**Q8SCR3 – PHIKZ249 in Pseudomonas phage phiKZ**

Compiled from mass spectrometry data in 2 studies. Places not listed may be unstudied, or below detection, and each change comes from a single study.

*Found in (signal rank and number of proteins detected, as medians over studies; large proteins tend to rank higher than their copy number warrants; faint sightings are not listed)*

• cultured cells (Pseudomonas aeruginosa with Pseudomonas phage phiKZ) | #1000 of 3000 (2 studies, 940 to 1100)

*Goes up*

• phiKZ infection (5 min) vs uninfected, without Juk — Pseudomonas aeruginosa cells grown in culture — 5.3× (n=3)

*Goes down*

• Juk-expressing vs Juk-lacking cells, both infected with phiKZ for 5 min — Pseudomonas aeruginosa cells grown in culture — 2.8× (n=3)